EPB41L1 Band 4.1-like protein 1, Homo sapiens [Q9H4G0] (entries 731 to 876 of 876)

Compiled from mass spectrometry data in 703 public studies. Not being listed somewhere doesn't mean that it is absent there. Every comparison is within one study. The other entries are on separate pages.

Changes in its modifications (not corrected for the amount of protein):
S544 phosphorylation (Q9H4G0): human PANC-1 pancreatic carcinoma cells; vvDD-IL2 vaccinia virus infection vs mock: 1.6-fold higher (n=4)
S544 phosphorylation (Q9H4G0): human skin-derived mast cells cultured from skin; SCF (8 min) vs untreated: 4.1-fold higher (n=3)
S544 phosphorylation (Q9H4G0): human skin-derived mast cells cultured from skin; SCF (30 min) vs untreated: 7-fold higher (n=3)
S544 phosphorylation (Q9H4G0): human skin-derived mast cells cultured from foreskin tissue; SCF (8 min) vs untreated: 6-fold higher (n=3)
S544 phosphorylation (Q9H4G0): human skin-derived mast cells cultured from foreskin tissue; SCF (30 min) vs untreated: 7-fold higher (n=3)
S544 phosphorylation (Q9H4G0): human pluripotent stem cells differentiating into cerebral organoids; 1 day vs 0 min of differentiation: 1.6-fold higher (n=4)
S544 phosphorylation (Q9H4G0): human pluripotent stem cells differentiating into cerebral organoids; 4 days vs 0 min of differentiation: 2-fold higher (n=4)
S544 phosphorylation (Q9H4G0): human pluripotent stem cells differentiating into cerebral organoids; 8 days vs 0 min of differentiation: 1.6-fold higher (n=4)
S546 phosphorylation (Q9H4G0): human 5637 bladder cancer cells; hypoxia and glucose deprivation vs normoxia and glucose-replete: 2-fold lower (n=3)
S546 phosphorylation (Q9H4G0): human cardiac myocytes (HCM) in culture; 10% serum (10 min) vs untreated: 2.1-fold lower (n=4)
S546 phosphorylation (Q9H4G0): human DLD-1 cells; 10% serum (10 min) vs untreated: 2-fold lower (n=4)
S546 phosphorylation (Q9H4G0): human NCI-H358 lung cancer cells; MRTX1257 (72 h) vs DMSO: 1.6-fold higher (n=4)
S546 phosphorylation (Q9H4G0): human HaCaT cells; 10% serum (10 min) vs untreated: 2-fold lower (n=4)
S546 phosphorylation (Q9H4G0): human HCT116 cells; Salmonella infection (30 min) vs uninfected: 4.4-fold lower (n=3)
S546 phosphorylation (Q9H4G0): human HCT116 cells; Salmonella infection (2 h) vs uninfected: 2-fold lower (n=3)
S546 phosphorylation (Q9H4G0): human HCT116 cells; Salmonella infection for 2 h vs 30 min: 2.2-fold higher (n=3)
S546 phosphorylation (Q9H4G0): human HEK293 cells; 14H SGK inhibitor vs DMSO, both with IGF1: 1.7-fold lower (n=3)
S546 phosphorylation (Q9H4G0): human MIA PaCa-2 pancreatic cancer cells; MRTX1257 (24 h) vs DMSO: 1.4-fold higher (n=4)
S546 phosphorylation (Q9H4G0): human ML-1 cells; 10% serum (10 min) vs untreated: 1.6-fold lower (n=4)
S546 phosphorylation (Q9H4G0): human OVCAR5 ovarian cancer cells; cisplatin for 24 h vs untreated, V5-CT45 cells: 3.1-fold higher (n=4)
S546 phosphorylation (Q9H4G0): human skin-derived mast cells cultured from skin; SCF (8 min) vs untreated: 2.3-fold lower (n=3)
S546 phosphorylation (Q9H4G0): human skin-derived mast cells cultured from skin; SCF (30 min) vs untreated: 4.8-fold lower (n=3)
S546 phosphorylation (Q9H4G0): human skin-derived mast cells cultured from foreskin tissue; SCF (8 min) vs untreated: 2.3-fold lower (n=3)
S546 phosphorylation (Q9H4G0): human skin-derived mast cells cultured from foreskin tissue; SCF (30 min) vs untreated: 4.8-fold lower (n=3)
S546 phosphorylation (Q9H4G0): human SW-480 colorectal adenocarcinoma cells; LB-100 (4 µM, 12 h) vs untreated: 2.2-fold lower (n=4)
S546 phosphorylation (Q9H4G0): human SW837 colorectal cancer cells; MRTX1257 (72 h) vs DMSO: 1.8-fold higher (n=4)
S546 phosphorylation (Q9H4G0): orthotopic xenograft tumours of human HPAF-II pancreatic cancer cells in NSG mice; ETC-159 (56 h) vs vehicle: 2.1-fold lower (n=5)
S546 and/or T550 phosphorylation (Q9H4G0): human foreskin fibroblast HFF-1 cells; monkeypox virus infection (12 h) vs mock: 1.5-fold lower (n=5)
S564 phosphorylation (Q9H4G0): human retinal pigment epithelial cells; USP7 inhibitor (2 h) vs untreated: 1.5-fold lower (n=3)
S564 phosphorylation (Q9H4G0): human retinal pigment epithelial cells; USP7 inhibitor (4 h) vs untreated: 1.6-fold lower (n=2)
S564 phosphorylation (Q9H4G0): human retinal pigment epithelial cells; okadaic acid vs untreated: 1.4-fold lower (n=3)
S564 phosphorylation (Q9H4G0): human pluripotent stem cells differentiating into cerebral organoids; 1 day vs 0 min of differentiation: 2.2-fold higher (n=4)
S578 phosphorylation (Q9H4G0): human MIA PaCa-2 pancreatic cancer cells; MRTX1257 (24 h) vs DMSO: 1.4-fold higher (n=4)
S578 phosphorylation (Q9H4G0): human RPE-1 retinal pigment epithelial cells; DYRK1A(WT)-SFB overexpression vs parental: 2.1-fold higher (n=4)
S578 phosphorylation (Q9H4G0): human RPE-1 retinal pigment epithelial cells; kinase-dead DYRK1A(K188R)-SFB vs wild-type DYRK1A-SFB overexpression: 2.3-fold lower (n=4)
S639 phosphorylation (Q9H4G0): human 5637 bladder cancer cells; hypoxia and glucose deprivation vs normoxia and glucose-replete: 3-fold higher (n=3)
S639 phosphorylation (Q9H4G0): human cardiac myocytes (HCM) in culture; 10% serum (10 min) vs untreated: 13-fold lower (n=4)
S639 phosphorylation (Q9H4G0): human DLD-1 cells; 10% serum (10 min) vs untreated: 2.3-fold lower (n=4)
S639 phosphorylation (Q9H4G0): human ML-1 cells; 10% serum (10 min) vs untreated: 5.7-fold lower (n=4)
S639 phosphorylation (Q9H4G0): human OVCAR5 ovarian cancer cells; cisplatin for 24 h vs untreated, V5-CT45 cells: 2-fold lower (n=4)
S639 phosphorylation (Q9H4G0): differentiated human SGBS adipocytes at day 12; 2 µM rosiglitazone vs solvent control: 2.2-fold higher (n=4)
S639 phosphorylation (Q9H4G0): differentiated human SGBS adipocytes at day 12 vs human SGBS preadipocytes; differentiated adipocytes (solvent) vs preadipocytes: 4.8-fold higher (n=4)
S648 phosphorylation (Q9H4G0): human BT-474 cells; 10% serum (10 min) vs untreated: 60-fold lower (n=4)
S648 phosphorylation (Q9H4G0): human NCI-H358 lung cancer cells; MRTX1257 (24 h) vs DMSO: 1.6-fold higher (n=4)
S648 phosphorylation (Q9H4G0): human HaCaT cells; 10% serum (10 min) vs untreated: 72-fold higher (n=4)
S648 phosphorylation (Q9H4G0): human OVCAR5 ovarian cancer cells; cisplatin for 24 h vs untreated, V5 control cells: quantified only in V5 cisplatin 24h (n=4)
S648 phosphorylation (Q9H4G0): human retinal pigment epithelial cells; okadaic acid vs untreated: 1.8-fold higher (n=3)
S648 phosphorylation (Q9H4G0): human SW837 colorectal cancer cells; MRTX1257 (24 h) vs DMSO: 1.3-fold higher (n=4)
S650 phosphorylation (Q9H4G0): human NCI-H358 lung cancer cells; MRTX1257 (24 h) vs DMSO: 1.6-fold higher (n=4)
S650 phosphorylation (Q9H4G0): human HCT116 cells; Salmonella infection (2 h) vs uninfected: 1.6-fold higher (n=3)
S650 phosphorylation (Q9H4G0): human RPE1 epithelial cells; DYRK1B-SFB overexpression (doxycycline, 36 h) vs DYRK1B control line: 2.6-fold higher (n=2)
S650 phosphorylation (Q9H4G0): human RPE-1 retinal pigment epithelial cells; DYRK1A(WT)-SFB overexpression vs parental: 2.1-fold higher (n=4)
S650 phosphorylation (Q9H4G0): differentiated human SGBS adipocytes at day 12; 2 µM rosiglitazone vs solvent control: 4.1-fold higher (n=4)
S650 phosphorylation (Q9H4G0): human skin-derived mast cells cultured from skin; SCF (8 min) vs untreated: 1.6-fold lower (n=3)
S650 phosphorylation (Q9H4G0): human skin-derived mast cells cultured from skin; SCF (30 min) vs untreated: 1.8-fold lower (n=3)
S650 phosphorylation (Q9H4G0): human skin-derived mast cells cultured from foreskin tissue; SCF (8 min) vs untreated: 1.6-fold lower (n=3)
S650 phosphorylation (Q9H4G0): human skin-derived mast cells cultured from foreskin tissue; SCF (30 min) vs untreated: 1.8-fold lower (n=3)
S650 phosphorylation (Q9H4G0): human pluripotent stem cells differentiating into cerebral organoids; 1 day vs 0 min of differentiation: 1.6-fold higher (n=4)
S650 phosphorylation (Q9H4G0): human pluripotent stem cells differentiating into cerebral organoids; 4 days vs 0 min of differentiation: 1.8-fold higher (n=4)
S650 phosphorylation (Q9H4G0): human pluripotent stem cells differentiating into cerebral organoids; 8 days vs 0 min of differentiation: 1.6-fold higher (n=4)
S650 phosphorylation (Q9H4G0): human U251 glioblastoma cells; 10 µM ALGERNON (72 h) vs untreated: 2.8-fold lower (n=4)
S667 phosphorylation (Q9H4G0): human RPE1 epithelial cells; DYRK1B-SFB overexpression (doxycycline, 36 h) vs DYRK1B control line: 1.7-fold higher (n=2)
S672 phosphorylation (Q9H4G0): human OVCAR5 ovarian cancer cells; cisplatin for 24 h vs untreated, V5-CT45 cells: 2-fold higher (n=4)
S678 phosphorylation (Q9H4G0): human 5637 bladder cancer cells; hypoxia and glucose deprivation vs normoxia and glucose-replete: 2.9-fold lower (n=3)
S678 phosphorylation (Q9H4G0): human OVCAR5 ovarian cancer cells; cisplatin for 24 h vs untreated, V5 control cells: 1.9-fold higher (n=4)
S678 phosphorylation (Q9H4G0): human OVCAR5 ovarian cancer cells; cisplatin for 24 h vs untreated, V5-CT45 cells: 1.9-fold higher (n=4)
S678 phosphorylation (Q9H4G0): human skin-derived mast cells cultured from skin; SCF (8 min) vs untreated: 1.6-fold higher (n=3)
S678 phosphorylation (Q9H4G0): human skin-derived mast cells cultured from foreskin tissue; SCF (8 min) vs untreated: 1.6-fold higher (n=3)
S704 phosphorylation (Q9H4G0): human ML-1 cells; 10% serum (10 min) vs untreated: 2.3-fold lower (n=4)
S704 phosphorylation (Q9H4G0): human skin-derived mast cells cultured from skin; SCF (8 min) vs untreated: 2.2-fold lower (n=3)
S735 phosphorylation (Q9H4G0): human skin-derived mast cells cultured from skin; SCF (8 min) vs untreated: 2.3-fold lower (n=3)
S735 phosphorylation (Q9H4G0): human skin-derived mast cells cultured from foreskin tissue; SCF (8 min) vs untreated: 2.3-fold lower (n=3)
S75 phosphorylation (Q9H4G0): human OVCAR5 ovarian cancer cells; cisplatin for 24 h vs untreated, V5-CT45 cells: 2.1-fold higher (n=4)
S75 phosphorylation (Q9H4G0): human pluripotent stem cells differentiating into cerebral organoids; 4 days vs 0 min of differentiation: 3.6-fold higher (n=4)
S75 phosphorylation (Q9H4G0): human pluripotent stem cells differentiating into cerebral organoids; 8 days vs 0 min of differentiation: 1.5-fold higher (n=4)
S75 phosphorylation (Q9H4G0): human SW-480 colorectal adenocarcinoma cells; LB-100 (4 µM, 12 h) vs untreated: 1.9-fold lower (n=4)
S759 phosphorylation (Q9H4G0): human HaCaT cells; 10% serum (10 min) vs untreated: 2.2-fold higher (n=4)
S782 phosphorylation (Q9H4G0): human RPE1 epithelial cells; DYRK1B-SFB overexpression (doxycycline, 36 h) vs DYRK1B control line: 2.3-fold higher (n=2)
S782 phosphorylation (Q9H4G0): human pluripotent stem cells differentiating into cerebral organoids; 1 day vs 0 min of differentiation: 1.7-fold higher (n=4)
S782 phosphorylation (Q9H4G0): human pluripotent stem cells differentiating into cerebral organoids; 4 days vs 0 min of differentiation: 1.7-fold higher (n=4)
S782 phosphorylation (Q9H4G0): human pluripotent stem cells differentiating into cerebral organoids; 8 days vs 0 min of differentiation: 1.6-fold higher (n=4)
S784 phosphorylation (Q9H4G0): human cardiac organoids derived from pluripotent stem cells in culture; nifedipine vs DMSO control: 1.7-fold higher (n=4)
S784 phosphorylation (Q9H4G0): human NCI-H358 lung cancer cells; MRTX1257 (72 h) vs DMSO: 1.9-fold higher (n=4)
S784 phosphorylation (Q9H4G0): human HMEC-1 microvascular endothelial cells; cardiac progenitor cell EVs (30 min) vs PBS: 1.6-fold lower (n=3)
S784 phosphorylation (Q9H4G0): human MCF-7 breast cancer cells; FGF4 (1 h) vs untreated: 1.7-fold higher (n=3)
S784 phosphorylation (Q9H4G0): human MCF7 breast cancer cells; tamoxifen-resistant (TAMR) vs parental, both serum-starved and unstimulated: 5.7-fold lower (n=3)
S784 phosphorylation (Q9H4G0): human OVCAR5 ovarian cancer cells; cisplatin for 24 h vs untreated, V5 control cells: 1.8-fold lower (n=4)
S784 phosphorylation (Q9H4G0): human OVCAR5 ovarian cancer cells; cisplatin for 24 h vs untreated, V5-CT45 cells: 2.3-fold lower (n=4)
S784 phosphorylation (Q9H4G0): human RPE1 epithelial cells; DYRK1B-SFB overexpression (doxycycline, 36 h) vs DYRK1B control line: 3.2-fold higher (n=2)
S784 phosphorylation (Q9H4G0): human RPE-1 retinal pigment epithelial cells; DYRK1A(WT)-SFB overexpression vs parental: 4-fold higher (n=4)
S784 phosphorylation (Q9H4G0): human RPE-1 retinal pigment epithelial cells; kinase-dead DYRK1A(K188R)-SFB vs wild-type DYRK1A-SFB overexpression: 4.2-fold lower (n=4)
S784 phosphorylation (Q9H4G0): differentiated human SGBS adipocytes at day 12 vs human SGBS preadipocytes; differentiated adipocytes (solvent) vs preadipocytes: 5.2-fold higher (n=4)
S784 phosphorylation (Q9H4G0): human skin-derived mast cells cultured from skin; SCF (8 min) vs untreated: 1.6-fold lower (n=3)
S784 phosphorylation (Q9H4G0): human skin-derived mast cells cultured from foreskin tissue; SCF (8 min) vs untreated: 1.6-fold lower (n=3)
S784 phosphorylation (Q9H4G0): human pluripotent stem cells differentiating into cerebral organoids; 1 day vs 0 min of differentiation: 1.6-fold higher (n=4)
S784 phosphorylation (Q9H4G0): human pluripotent stem cells differentiating into cerebral organoids; 4 days vs 0 min of differentiation: 2-fold higher (n=4)
S784 phosphorylation (Q9H4G0): human pluripotent stem cells differentiating into cerebral organoids; 8 days vs 0 min of differentiation: 1.6-fold higher (n=4)
S784 phosphorylation (Q9H4G0): human SW837 colorectal cancer cells; MRTX1257 (72 h) vs DMSO: 1.5-fold higher (n=4)
S86 phosphorylation (Q9H4G0): human retinal pigment epithelial cells; okadaic acid vs untreated: 1.7-fold lower (n=3)
S870 phosphorylation (Q9H4G0): human liver cancer cells; PIM3 overexpression vs control: 1.9-fold higher (n=3)
S870 phosphorylation (Q9H4G0): human RPE1 epithelial cells; DYRK1B-SFB overexpression (doxycycline, 36 h) vs DYRK1B control line: 3-fold higher (n=2)
S870 phosphorylation (Q9H4G0): human pluripotent stem cells differentiating into cerebral organoids; 8 days vs 0 min of differentiation: 3.4-fold higher (n=4)
S870 phosphorylation (Q9H4G0): human SW837 colorectal cancer cells; MRTX1257 (72 h) vs DMSO: 1.4-fold higher (n=4)
T30 phosphorylation (Q9H4G0): human BT-474 cells; 10% serum (10 min) vs untreated: 4.2-fold higher (n=4)
T30 phosphorylation (Q9H4G0): human HaCaT cells; 10% serum (10 min) vs untreated: 1.7-fold higher (n=4)
T33 phosphorylation (Q9H4G0): human DLD-1 cells; 10% serum (10 min) vs untreated: 1.5-fold higher (n=4)
T475 phosphorylation (Q9H4G0): human HaCaT cells; 10% serum (10 min) vs untreated: 1.9-fold higher (n=4)
T475 phosphorylation (Q9H4G0): human OVCAR5 ovarian cancer cells; cisplatin for 24 h vs untreated, V5-CT45 cells: 2.1-fold higher (n=4)
T475 phosphorylation (Q9H4G0): human skin-derived mast cells cultured from skin; SCF (8 min) vs untreated: 6.5-fold higher (n=3)
T475 phosphorylation (Q9H4G0): human skin-derived mast cells cultured from skin; SCF (30 min) vs untreated: 8.5-fold higher (n=3)
T475 phosphorylation (Q9H4G0): human skin-derived mast cells cultured from foreskin tissue; SCF (8 min) vs untreated: 6.5-fold higher (n=3)
T475 phosphorylation (Q9H4G0): human skin-derived mast cells cultured from foreskin tissue; SCF (30 min) vs untreated: 8.5-fold higher (n=3)
T475 phosphorylation (Q9H4G0): human SW837 colorectal cancer cells; MRTX1257 (24 h) vs DMSO: 1.4-fold lower (n=4)
T550 phosphorylation (Q9H4G0): human 5637 bladder cancer cells; hypoxia and glucose deprivation vs normoxia and glucose-replete: 2.4-fold lower (n=3)
T550 phosphorylation (Q9H4G0): human cardiac myocytes (HCM) in culture; 10% serum (10 min) vs untreated: 2.1-fold lower (n=4)
T550 phosphorylation (Q9H4G0): human DLD-1 cells; 10% serum (10 min) vs untreated: 2-fold lower (n=4)
T550 phosphorylation (Q9H4G0): human HaCaT cells; 10% serum (10 min) vs untreated: 2.1-fold lower (n=4)
T550 phosphorylation (Q9H4G0): human HCT116 cells; Salmonella infection (30 min) vs uninfected: 4.5-fold lower (n=3)
T550 phosphorylation (Q9H4G0): human HCT116 cells; Salmonella infection (2 h) vs uninfected: 2.5-fold lower (n=3)
T550 phosphorylation (Q9H4G0): human HCT116 cells; Salmonella infection for 2 h vs 30 min: 2-fold higher (n=3)
T550 phosphorylation (Q9H4G0): human ML-1 cells; 10% serum (10 min) vs untreated: 1.6-fold lower (n=4)
T550 phosphorylation (Q9H4G0): human OVCAR5 ovarian cancer cells; cisplatin for 24 h vs untreated, V5 control cells: 4-fold higher (n=4)
T550 phosphorylation (Q9H4G0): human OVCAR5 ovarian cancer cells; cisplatin for 24 h vs untreated, V5-CT45 cells: 4-fold higher (n=4)
T550 phosphorylation (Q9H4G0): human skin-derived mast cells cultured from skin; SCF (30 min) vs untreated: 3.1-fold lower (n=3)
T550 phosphorylation (Q9H4G0): human skin-derived mast cells cultured from foreskin tissue; SCF (30 min) vs untreated: 3.1-fold lower (n=3)
T550 phosphorylation (Q9H4G0): orthotopic xenograft tumours of human HPAF-II pancreatic cancer cells in NSG mice; ETC-159 (56 h) vs vehicle: 3.3-fold lower (n=5)
T580 phosphorylation (Q9H4G0): human OVCAR5 ovarian cancer cells; cisplatin for 24 h vs untreated, V5 control cells: 4.2-fold higher (n=4)
T580 phosphorylation (Q9H4G0): human RPE1 epithelial cells; DYRK1B-SFB overexpression (doxycycline, 36 h) vs DYRK1B control line: 1.4-fold lower (n=2)
T580 phosphorylation (Q9H4G0): human RPE-1 retinal pigment epithelial cells; DYRK1A(WT)-SFB overexpression vs parental: 2.6-fold higher (n=4)
T580 phosphorylation (Q9H4G0): human RPE-1 retinal pigment epithelial cells; kinase-dead DYRK1A(K188R)-SFB vs wild-type DYRK1A-SFB overexpression: 3.6-fold lower (n=4)
T652 phosphorylation (Q9H4G0): differentiated human SGBS adipocytes at day 12; 2 µM rosiglitazone vs solvent control: 2.4-fold higher (n=4)
T652 phosphorylation (Q9H4G0): differentiated human SGBS adipocytes at day 12 vs human SGBS preadipocytes; differentiated adipocytes (solvent) vs preadipocytes: quantified only in solvent (n=4)
T686 phosphorylation (Q9H4G0): human cardiac myocytes (HCM) in culture; 10% serum (10 min) vs untreated: 2-fold lower (n=4)
T686 phosphorylation (Q9H4G0): human NCI-H358 lung cancer cells; MRTX1257 (72 h) vs DMSO: 1.6-fold higher (n=4)
T686 phosphorylation (Q9H4G0): human HaCaT cells; 10% serum (10 min) vs untreated: 1.6-fold lower (n=4)
T686 phosphorylation (Q9H4G0): human OVCAR5 ovarian cancer cells; cisplatin for 24 h vs untreated, V5-CT45 cells: 1.7-fold lower (n=4)
T686 phosphorylation (Q9H4G0): differentiated human SGBS adipocytes at day 12; 2 µM rosiglitazone vs solvent control: 1.7-fold higher (n=4)
T686 phosphorylation (Q9H4G0): differentiated human SGBS adipocytes at day 12 vs human SGBS preadipocytes; differentiated adipocytes (solvent) vs preadipocytes: 4.4-fold higher (n=4)
T686 phosphorylation (Q9H4G0): human skin-derived mast cells cultured from skin; SCF (8 min) vs untreated: 1.6-fold lower (n=3)
T686 phosphorylation (Q9H4G0): human skin-derived mast cells cultured from skin; SCF (30 min) vs untreated: 2.2-fold lower (n=3)
T686 phosphorylation (Q9H4G0): human skin-derived mast cells cultured from foreskin tissue; SCF (8 min) vs untreated: 1.6-fold lower (n=3)
T686 phosphorylation (Q9H4G0): human skin-derived mast cells cultured from foreskin tissue; SCF (30 min) vs untreated: 2.2-fold lower (n=3)
T686 phosphorylation (Q9H4G0): human SW-480 colorectal adenocarcinoma cells; LB-100 (4 µM, 12 h) vs untreated: 1.7-fold lower (n=4)
T699 phosphorylation (Q9H4G0): human HaCaT cells; 10% serum (10 min) vs untreated: 2.8-fold higher (n=4)
T78 phosphorylation (Q9H4G0): human 5637 bladder cancer cells; hypoxia and glucose deprivation vs normoxia and glucose-replete: 1.9-fold lower (n=3)
T79 phosphorylation (Q9H4G0): human OVCAR5 ovarian cancer cells; cisplatin for 24 h vs untreated, V5-CT45 cells: 2.3-fold higher (n=4)